Title: Danio rerio Rap guanine nucleotide exchange factor 2 (rapgef2b)

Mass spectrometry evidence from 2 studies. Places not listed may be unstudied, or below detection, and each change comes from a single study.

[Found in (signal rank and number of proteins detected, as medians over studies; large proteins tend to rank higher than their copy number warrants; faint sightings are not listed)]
- liver  no. 3200 of 5200 (1 study)
- PAC2 cells  no. 4400 of 6400 (1 study)

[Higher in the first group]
- zebrafish PAC2 embryonic cell line cultured cells | day 28 (late stationary phase) vs day 4 (early exponential phase) | 2.2-fold (n=3)
- zebrafish PAC2 embryonic cell line cultured cells | day 18 (early stationary phase) vs day 7 (mid-exponential phase) | 2-fold (n=3)